Pseudomonas putida PP_0126, Cytochrome c4

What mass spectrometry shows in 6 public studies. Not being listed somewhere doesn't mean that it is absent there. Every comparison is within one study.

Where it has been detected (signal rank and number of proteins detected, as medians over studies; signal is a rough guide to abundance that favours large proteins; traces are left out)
cultured cells; #910 of 1900 (6 studies, 700 to 1300)

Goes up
evolved strain LSM1 vs parental strain JE3692, both in glucose minimal medium, in cells of engineered Pseudomonas putida KT2440 strains: 2.3x (n=4)
evolved strain LSM1 vs parental strain JE3692, both in high sugar mixture medium, in cells of engineered Pseudomonas putida KT2440 strains: 2.3x (n=4)
high sugar mixture vs glucose minimal medium, evolved strain LSM1, in cells of engineered Pseudomonas putida KT2440 strains: 1.6x (n=4)